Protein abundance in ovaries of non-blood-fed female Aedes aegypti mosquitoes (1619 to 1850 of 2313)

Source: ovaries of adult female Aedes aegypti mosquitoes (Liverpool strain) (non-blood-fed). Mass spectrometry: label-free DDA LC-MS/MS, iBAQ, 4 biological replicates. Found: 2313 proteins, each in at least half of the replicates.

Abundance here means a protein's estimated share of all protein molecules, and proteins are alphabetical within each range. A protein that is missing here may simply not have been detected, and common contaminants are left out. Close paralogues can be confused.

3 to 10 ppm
{"Id": "XP_001647891.2", "Protein name": "protein FAM114A2"}
{"Id": "XP_001647964.1", "Protein name": "ragulator complex protein LAMTOR1"}
{"Id": "XP_001647996.1", "Protein name": "trafficking protein particle complex subunit 6B"}
{"Id": "XP_001648132.1", "Protein name": "WD repeat-containing protein 43"}
{"Id": "XP_001648288.1", "Protein name": "DNA polymerase V"}
{"Id": "XP_001648394.2", "Protein name": "cystathionine gamma-lyase"}
{"Id": "XP_001648811.1", "Protein name": "probable medium-chain specific acyl-CoA dehydrogenase, mitochondrial"}
{"Id": "XP_001648953.1", "Protein name": "puff-specific protein Bx42"}
{"Id": "XP_001649135.1", "Protein name": "39S ribosomal protein L14, mitochondrial"}
{"Id": "XP_001649136.1", "Protein name": "putative pre-mRNA-splicing factor ATP-dependent RNA helicase PRP1"}
{"Id": "XP_001649557.2", "Protein name": "septin-2"}
{"Id": "XP_001649724.2", "Protein name": "enoyl-CoA delta isomerase 1, mitochondrial"}
{"Id": "XP_001649736.1", "Protein name": "general vesicular transport factor p115"}
{"Id": "XP_001649906.1", "Protein name": "protein lin-7 homolog C"}
{"Id": "XP_001650124.1", "Protein name": "inhibitor of growth protein 4 isoform X2"}
{"Id": "XP_001650135.1", "Protein name": "Golgi phosphoprotein 3 homolog sauron"}
{"Id": "XP_001650202.1", "Protein name": "pre-mRNA-processing factor 40 homolog A"}
{"Id": "XP_001650271.2", "Protein name": "39S ribosomal protein L4, mitochondrial"}
{"Id": "XP_001650454.1", "Protein name": "60S ribosome subunit biogenesis protein NIP7 homolog"}
{"Id": "XP_001650695.2", "Protein name": "probable pyruvate dehydrogenase E1 component subunit alpha, mitochondrial isoform X2"}
{"Id": "XP_001650896.22-(3-amino-3-carboxypropyl", "Protein name": "2-(3-amino-3-carboxypropyl)histidine synthase subunit 2"}
{"Id": "XP_001651001.2", "Protein name": "serine-arginine protein 55"}
{"Id": "XP_001651236.2", "Protein name": "adenosine deaminase 2"}
{"Id": "XP_001651592.1", "Protein name": "mitochondrial import inner membrane translocase subunit TIM14"}
{"Id": "XP_001651727.2", "Protein name": "28S ribosomal protein S23, mitochondrial"}
{"Id": "XP_001652111.2", "Protein name": "uncharacterized protein LOC5568175"}
{"Id": "XP_001652148.1", "Protein name": "probable ATP-dependent RNA helicase DDX55 homolog"}
{"Id": "XP_001652976.1", "Protein name": "cleavage and polyadenylation specificity factor 73"}
{"Id": "XP_001653010.1", "Protein name": "ATP-dependent RNA helicase DDX42"}
{"Id": "XP_001653120.1", "Protein name": "pre-mRNA 3-end-processing factor FIP1"}
{"Id": "XP_001653151.2", "Protein name": "IST1 homolog isoform X1"}
{"Id": "XP_001653219.1", "Protein name": "serine protease inhibitor 88Ea isoform X2"}
{"Id": "XP_001653426.2", "Protein name": "probable very-long-chain enoyl-CoA reductase art-1"}
{"Id": "XP_001653565.1", "Protein name": "OCIA domain-containing protein 1"}
{"Id": "XP_001653725.2", "Protein name": "adenosine deaminase-like protein"}
{"Id": "XP_001653808.2", "Protein name": "bifunctional lysine-specific demethylase and histidyl-hydroxylase NO66"}
{"Id": "XP_001653911.1", "Protein name": "uncharacterized protein LOC5580029"}
{"Id": "XP_001653924.1", "Protein name": "glyoxylate reductase/hydroxypyruvate reductase"}
{"Id": "XP_001653974.1", "Protein name": "RING finger protein 113A"}
{"Id": "XP_001654423.1", "Protein name": "tudor domain-containing protein 7A isoform X1"}
{"Id": "XP_001654429.1", "Protein name": "probable ATP-dependent RNA helicase DDX27"}
{"Id": "XP_001654461.1", "Protein name": "probable tRNA (guanine(26)-N(2))-dimethyltransferase"}
{"Id": "XP_001654470.1", "Protein name": "ATP-binding cassette sub-family F member 3"}
{"Id": "XP_001654671.2", "Protein name": "aldose 1-epimerase"}
{"Id": "XP_001654785.2", "Protein name": "NAD kinase isoform X3"}
{"Id": "XP_001654826.2", "Protein name": "dolichyl-diphosphooligosaccharide--protein glycosyltransferase 48 kDa subunit"}
{"Id": "XP_001654897.1", "Protein name": "ATP-dependent RNA helicase dbp2"}
{"Id": "XP_001654921.2", "Protein name": "rabankyrin-5"}
{"Id": "XP_001655116.1", "Protein name": "GPN-loop GTPase 3"}
{"Id": "XP_001655482.1", "Protein name": "DNA topoisomerase 3-beta"}
{"Id": "XP_001655514.1", "Protein name": "integrin-linked protein kinase"}
{"Id": "XP_001655519.1", "Protein name": "acetyl-coenzyme A synthetase"}
{"Id": "XP_001655550.2", "Protein name": "uncharacterized protein LOC5575173"}
{"Id": "XP_001655561.2", "Protein name": "lamin Dm0"}
{"Id": "XP_001655616.2", "Protein name": "THO complex subunit 1"}
{"Id": "XP_001655729.2", "Protein name": "tryptase"}
{"Id": "XP_001655773.1", "Protein name": "RRP12-like protein"}
{"Id": "XP_001655923.3", "Protein name": "aldehyde dehydrogenase, dimeric NADP-preferring isoform X12"}
{"Id": "XP_001655974.1", "Protein name": "probable cytosolic Fe-S cluster assembly factor AAEL012261"}
{"Id": "XP_001656112.2", "Protein name": "NF-kappa-B essential modulator"}
{"Id": "XP_001656113.1", "Protein name": "partner of Y14 and mago"}
{"Id": "XP_001656491.2", "Protein name": "alcohol dehydrogenase"}
{"Id": "XP_001656735.1", "Protein name": "zinc finger protein 622"}
{"Id": "XP_001656892.1", "Protein name": "guanine nucleotide-binding protein-like 1"}
{"Id": "XP_001657231.1", "Protein name": "zinc finger protein 593 homolog"}
{"Id": "XP_001657258.1", "Protein name": "WD repeat domain phosphoinositide-interacting protein 2 isoform X1"}
{"Id": "XP_001657325.2", "Protein name": "WD repeat-containing protein 18"}
{"Id": "XP_001657515.1", "Protein name": "dynactin subunit 1 isoform X8"}
{"Id": "XP_001657871.2", "Protein name": "probable nucleoporin Nup58"}
{"Id": "XP_001657918.2", "Protein name": "acetyl-CoA acetyltransferase, mitochondrial"}
{"Id": "XP_001658066.2", "Protein name": "protein yellow"}
{"Id": "XP_001658081.1", "Protein name": "uncharacterized protein LOC5568492"}
{"Id": "XP_001658089.1", "Protein name": "J domain-containing protein"}
{"Id": "XP_001658170.1", "Protein name": "protein phosphatase methylesterase 1"}
{"Id": "XP_001658180.2", "Protein name": "fatty acid synthase"}
{"Id": "XP_001658183.2", "Protein name": "mRNA-decapping enzyme 1A"}
{"Id": "XP_001658202.2", "Protein name": "ras-related GTP-binding protein A"}
{"Id": "XP_001658335.2", "Protein name": "elongator complex protein 5"}
{"Id": "XP_001658442.1", "Protein name": "DNA polymerase delta small subunit isoform X2"}
{"Id": "XP_001658447.1", "Protein name": "DNA-directed RNA polymerases I and III subunit RPAC1"}
{"Id": "XP_001658483.2", "Protein name": "nuclear pore complex protein Nup98-Nup96"}
{"Id": "XP_001658579.2", "Protein name": "haloacid dehalogenase-like hydrolase domain-containing protein 2"}
{"Id": "XP_001658894.2", "Protein name": "protein NipSnap"}
{"Id": "XP_001658907.1", "Protein name": "transmembrane emp24 domain-containing protein 2"}
{"Id": "XP_001659136.1", "Protein name": "protein disulfide-isomerase A5"}
{"Id": "XP_001659194.1", "Protein name": "cyclin-dependent kinase 4"}
{"Id": "XP_001659542.1", "Protein name": "uncharacterized protein LOC5571097"}
{"Id": "XP_001659756.2", "Protein name": "dual specificity mitogen-activated protein kinase kinase 3 isoform X1"}
{"Id": "XP_001659792.2", "Protein name": "extended synaptotagmin-2 isoform X3"}
{"Id": "XP_001659808.1", "Protein name": "DNA-directed RNA polymerase III subunit RPC7"}
{"Id": "XP_001660071.2", "Protein name": "uncharacterized protein LOC5571975"}
{"Id": "XP_001660163.1", "Protein name": "methylglutaconyl-CoA hydratase, mitochondrial"}
{"Id": "XP_001660405.1", "Protein name": "U4/U6.U5 tri-snRNP-associated protein 2"}
{"Id": "XP_001660411.1", "Protein name": "uncharacterized protein LOC5572464"}
{"Id": "XP_001660414.2", "Protein name": "uncharacterized protein LOC5572468"}
{"Id": "XP_001660447.1", "Protein name": "glycogen debranching enzyme isoform X1"}
{"Id": "XP_001660857.1", "Protein name": "DNA-directed RNA polymerase I subunit RPA12"}
{"Id": "XP_001661408.2", "Protein name": "lysine-specific demethylase lid"}
{"Id": "XP_001661417.2", "Protein name": "protein hu-li tai shao isoform X2"}
{"Id": "XP_001661820.1", "Protein name": "zinc finger HIT domain-containing protein 2"}
{"Id": "XP_001661932.1", "Protein name": "poly"}
{"Id": "XP_001662429.2", "Protein name": "proteasome-associated protein ECM29 homolog"}
{"Id": "XP_001662447.1", "Protein name": "ribokinase"}
{"Id": "XP_001662456.2", "Protein name": "zinc finger protein ZPR1"}
{"Id": "XP_001663056.2", "Protein name": "WD repeat-containing protein 92"}
{"Id": "XP_001663121.1", "Protein name": "nuclear speckle splicing regulatory protein 1"}
{"Id": "XP_001663263.1", "Protein name": "exosome complex component RRP41"}
{"Id": "XP_001663283.1", "Protein name": "dolichyl-diphosphooligosaccharide--protein glycosyltransferase subunit 1"}
{"Id": "XP_001663481.2", "Protein name": "serine/threonine-protein phosphatase 4 regulatory subunit 3 isoform X2"}
{"Id": "XP_001663521.2", "Protein name": "nucleolar GTP-binding protein 2"}
{"Id": "XP_001663608.2", "Protein name": "angiopoietin-related protein 1"}
{"Id": "XP_001663724.2", "Protein name": "uncharacterized protein LOC5578152"}
{"Id": "XP_001664192.2", "Protein name": "ER membrane protein complex subunit 8/9 homolog"}
{"Id": "XP_001664252.1", "Protein name": "serine/threonine-protein phosphatase 2A 56 kDa regulatory subunit gamma isoform"}
{"Id": "XP_011492946.2", "Protein name": "uncharacterized protein LOC5569692 isoform X2"}
{"Id": "XP_021693043.1", "Protein name": "succinate--CoA ligase"}
{"Id": "XP_021693240.1", "Protein name": "ubiquitin conjugation factor E4 A"}
{"Id": "XP_021693285.1", "Protein name": "heterogeneous nuclear ribonucleoprotein R isoform X14"}
{"Id": "XP_021693373.1", "Protein name": "FAM206 family protein CG9288"}
{"Id": "XP_021693777.1", "Protein name": "probable maleylacetoacetate isomerase 2 isoform X2"}
{"Id": "XP_021693932.1", "Protein name": "NADP-dependent malic enzyme"}
{"Id": "XP_021694331.1", "Protein name": "lipase 3-like"}
{"Id": "XP_021694471.1", "Protein name": "tRNA dimethylallyltransferase, mitochondrial"}
{"Id": "XP_021694881.1", "Protein name": "uncharacterized protein C1683.06c"}
{"Id": "XP_021695560.1", "Protein name": "V-type proton ATPase subunit d 1"}
{"Id": "XP_021695781.1", "Protein name": "27 kDa hemolymph protein"}
{"Id": "XP_021695865.1", "Protein name": "septin-7 isoform X10"}
{"Id": "XP_021695966.1", "Protein name": "U3 small nucleolar RNA-interacting protein 2"}
{"Id": "XP_021696014.1", "Protein name": "dolichyl-diphosphooligosaccharide--protein glycosyltransferase subunit 2"}
{"Id": "XP_021696107.1", "Protein name": "cAMP-dependent protein kinase type I regulatory subunit isoform X3"}
{"Id": "XP_021696281.1", "Protein name": "serine/threonine-protein phosphatase 6 regulatory subunit 3"}
{"Id": "XP_021696766.1", "Protein name": "uncharacterized protein LOC110675611"}
{"Id": "XP_021696839.1", "Protein name": "succinyl-CoA:3-ketoacid coenzyme A transferase 1, mitochondrial isoform X2"}
{"Id": "XP_021696883.1", "Protein name": "geranylgeranyl pyrophosphate synthase"}
{"Id": "XP_021696951.1", "Protein name": "translation initiation factor eIF-2B subunit delta isoform X2"}
{"Id": "XP_021697029.1", "Protein name": "nuclear pore membrane glycoprotein 210"}
{"Id": "XP_021697245.1", "Protein name": "golgin subfamily A member 4-like"}
{"Id": "XP_021697401.1", "Protein name": "syntaxin-7"}
{"Id": "XP_021697650.1", "Protein name": "RNA polymerase II subunit A C-terminal domain phosphatase"}
{"Id": "XP_021697656.1", "Protein name": "UDP-N-acetylglucosamine--peptide N-acetylglucosaminyltransferase 110 kDa subunit isoform X2"}
{"Id": "XP_021697746.1", "Protein name": "glycerol kinase"}
{"Id": "XP_021697830.1", "Protein name": "cytoplasmic tRNA 2-thiolation protein 2"}
{"Id": "XP_021698076.1", "Protein name": "PDZ and LIM domain protein Zasp isoform X6"}
{"Id": "XP_021698111.1", "Protein name": "serine protease inhibitor 27A"}
{"Id": "XP_021698910.1", "Protein name": "nuclear pore complex protein Nup160 homolog"}
{"Id": "XP_021698971.1", "Protein name": "serine/arginine repetitive matrix protein 1 isoform X2"}
{"Id": "XP_021699003.1", "Protein name": "probable deoxyhypusine synthase"}
{"Id": "XP_021699100.1", "Protein name": "ubiquitin carboxyl-terminal hydrolase 64E isoform X2"}
{"Id": "XP_021699114.1", "Protein name": "uncharacterized protein LOC5575710 isoform X1"}
{"Id": "XP_021699172.1", "Protein name": "polynucleotide 5-hydroxyl-kinase NOL9"}
{"Id": "XP_021699240.1", "Protein name": "uncharacterized protein LOC110676279"}
{"Id": "XP_021699342.1", "Protein name": "nuclear receptor coactivator 6 isoform X5"}
{"Id": "XP_021699471.1", "Protein name": "congested-like trachea protein"}
{"Id": "XP_021699686.1", "Protein name": "electron transfer flavoprotein-ubiquinone oxidoreductase, mitochondrial"}
{"Id": "XP_021699714.1", "Protein name": "TRPL translocation defect protein 14 isoform X3"}
{"Id": "XP_021699726.1", "Protein name": "kinesin light chain"}
{"Id": "XP_021699736.1", "Protein name": "uncharacterized protein LOC5569145"}
{"Id": "XP_021699841.1", "Protein name": "calcium/calmodulin-dependent protein kinase type 1"}
{"Id": "XP_021700233.1", "Protein name": "glycerophosphocholine phosphodiesterase GPCPD1 isoform X1"}
{"Id": "XP_021700259.1", "Protein name": "uncharacterized protein LOC5571138"}
{"Id": "XP_021700385.1", "Protein name": "striatin-3 isoform X1"}
{"Id": "XP_021700853.1", "Protein name": "reticulocalbin-2"}
{"Id": "XP_021701226.1", "Protein name": "uncharacterized protein LOC5575681"}
{"Id": "XP_021701649.1", "Protein name": "uncharacterized protein LOC5574677 isoform X2"}
{"Id": "XP_021701681.1", "Protein name": "enhancer of mRNA-decapping protein 4 homolog isoform X2"}
{"Id": "XP_021701843.1", "Protein name": "replication factor C subunit 3-like"}
{"Id": "XP_021702012.1", "Protein name": "mitogen-activated protein kinase 1 isoform X1"}
{"Id": "XP_021702018.1", "Protein name": "RING finger protein 17 isoform X2"}
{"Id": "XP_021702147.1", "Protein name": "trafficking protein particle complex subunit 4"}
{"Id": "XP_021702264.1", "Protein name": "UPF0565 protein C2orf69 homolog"}
{"Id": "XP_021702393.1", "Protein name": "NADP-dependent malic enzyme isoform X2"}
{"Id": "XP_021702418.1", "Protein name": "ATP-dependent Clp protease proteolytic subunit, mitochondrial-like"}
{"Id": "XP_021702533.1", "Protein name": "UBX domain-containing protein 7"}
{"Id": "XP_021702649.1", "Protein name": "protein NDRG3 isoform X10"}
{"Id": "XP_021702704.1", "Protein name": "RING finger protein unkempt isoform X4"}
{"Id": "XP_021703012.1", "Protein name": "uncharacterized protein LOC5564842"}
{"Id": "XP_021703016.1", "Protein name": "geranylgeranyl transferase type-2 subunit alpha"}
{"Id": "XP_021703257.1", "Protein name": "fasciclin-1 isoform X7"}
{"Id": "XP_021703267.1", "Protein name": "ejaculatory bulb-specific protein 3 isoform X1"}
{"Id": "XP_021704099.1", "Protein name": "vesicle-fusing ATPase 1"}
{"Id": "XP_021704114.1", "Protein name": "integrin alpha-PS1 isoform X2"}
{"Id": "XP_021704243.1", "Protein name": "protein-glutamate O-methyltransferase"}
{"Id": "XP_021704453.1", "Protein name": "dual specificity mitogen-activated protein kinase kinase dSOR1"}
{"Id": "XP_021704458.1", "Protein name": "stromal membrane-associated protein 1"}
{"Id": "XP_021704602.1", "Protein name": "rab proteins geranylgeranyltransferase component A"}
{"Id": "XP_021704954.1", "Protein name": "uncharacterized protein LOC5566165"}
{"Id": "XP_021704979.1", "Protein name": "AP-3 complex subunit beta-1"}
{"Id": "XP_021705040.1", "Protein name": "long-chain-fatty-acid--CoA ligase 4 isoform X3"}
{"Id": "XP_021705150.1", "Protein name": "extracellular serine/threonine protein CG31145-like"}
{"Id": "XP_021705608.1", "Protein name": "eukaryotic translation initiation factor 4 gamma 2"}
{"Id": "XP_021705665.1", "Protein name": "uncharacterized protein LOC5572990"}
{"Id": "XP_021705981.1", "Protein name": "RNA polymerase II-associated factor 1 homolog"}
{"Id": "XP_021706017.1", "Protein name": "ribosome biogenesis protein NOP53-like"}
{"Id": "XP_021706606.1", "Protein name": "spectrin beta chain, non-erythrocytic 5"}
{"Id": "XP_021706757.1", "Protein name": "X-ray repair cross-complementing protein 6"}
{"Id": "XP_021707165.1", "Protein name": "RAC serine/threonine-protein kinase"}
{"Id": "XP_021707215.1", "Protein name": "PEST proteolytic signal-containing nuclear protein"}
{"Id": "XP_021707405.1", "Protein name": "heterogeneous nuclear ribonucleoprotein L isoform X9"}
{"Id": "XP_021707678.1", "Protein name": "putative elongator complex protein 1 isoform X2"}
{"Id": "XP_021707707.1", "Protein name": "zinc finger MYM-type protein 4"}
{"Id": "XP_021707902.1", "Protein name": "uncharacterized protein LOC110678808"}
{"Id": "XP_021708052.1", "Protein name": "dynamin isoform X3"}
{"Id": "XP_021708152.1", "Protein name": "NHL repeat-containing protein 2 isoform X3"}
{"Id": "XP_021708213.1", "Protein name": "putative U5 small nuclear ribonucleoprotein 200 kDa helicase"}
{"Id": "XP_021708528.1", "Protein name": "serine/threonine-protein kinase PAK 1 isoform X5"}
{"Id": "XP_021709276.1", "Protein name": "elongation factor 1-alpha"}
{"Id": "XP_021709284.1", "Protein name": "fasciclin-3 isoform X3"}
{"Id": "XP_021709303.1", "Protein name": "potential E3 ubiquitin-protein ligase ariadne-1"}
{"Id": "XP_021709381.1", "Protein name": "REST corepressor isoform X2"}
{"Id": "XP_021709485.1", "Protein name": "beta-TrCP"}
{"Id": "XP_021709658.1", "Protein name": "pre-mRNA-splicing regulator female-lethal(2)D"}
{"Id": "XP_021709803.1", "Protein name": "centrosome-associated zinc finger protein CP190 isoform X3"}
{"Id": "XP_021709947.1", "Protein name": "uncharacterized protein LOC5574958"}
{"Id": "XP_021710012.1", "Protein name": "ataxin-2 homolog isoform X5"}
{"Id": "XP_021710239.1", "Protein name": "ubiquitin-protein ligase E3A"}
{"Id": "XP_021710265.1", "Protein name": "large subunit GTPase 1 homolog"}
{"Id": "XP_021710266.1", "Protein name": "RNA polymerase II subunit A C-terminal domain phosphatase SSU72"}
{"Id": "XP_021710290.1", "Protein name": "uncharacterized protein LOC5574819"}
{"Id": "XP_021710334.1", "Protein name": "SWI/SNF complex subunit SMARCC2"}
{"Id": "XP_021710721.1", "Protein name": "synembryn"}
{"Id": "XP_021710783.1", "Protein name": "digestive cysteine proteinase 1 isoform X2"}
{"Id": "XP_021711317.1", "Protein name": "lanC-like protein 3 homolog isoform X2"}
{"Id": "XP_021711547.1", "Protein name": "protein kinase C, brain isozyme isoform X2"}
{"Id": "XP_021711599.1", "Protein name": "lachesin"}
{"Id": "XP_021711993.13-hydroxyisobutyryl-CoAhyd", "Protein name": "3-hydroxyisobutyryl-CoA hydrolase, mitochondrial-like"}
{"Id": "XP_021712582.1", "Protein name": "translocon-associated protein subunit alpha-like"}
{"Id": "XP_021712682.1", "Protein name": "cytoplasmic phosphatidylinositol transfer protein 1-like"}
{"Id": "XP_021712702.1", "Protein name": "39S ribosomal protein L40, mitochondrial-like"}
{"Id": "XP_021712744.1", "Protein name": "protein O-GlcNAcase"}
{"Id": "XP_021712861.1", "Protein name": "ferrochelatase, mitochondrial-like"}
{"Id": "XP_021713334.1", "Protein name": "nuclear pore complex protein Nup205"}
{"Id": "XP_021713427.1", "Protein name": "twitchin isoform X2"}